Nitrososphaera viennensis NVIE_020970, Uncharacterized protein

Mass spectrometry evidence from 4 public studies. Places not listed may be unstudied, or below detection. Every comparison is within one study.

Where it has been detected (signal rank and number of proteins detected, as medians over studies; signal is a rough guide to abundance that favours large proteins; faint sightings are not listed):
- cultured cells; rank 82 of 1100 (2 studies, 64 to 100)

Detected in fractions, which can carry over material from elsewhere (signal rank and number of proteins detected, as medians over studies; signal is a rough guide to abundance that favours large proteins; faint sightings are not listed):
- cultured cells, acid-extracted chromatin proteins; rank 13 of 97 (1 study)
- cultured cells, membranes; rank 52 of 530 (1 study)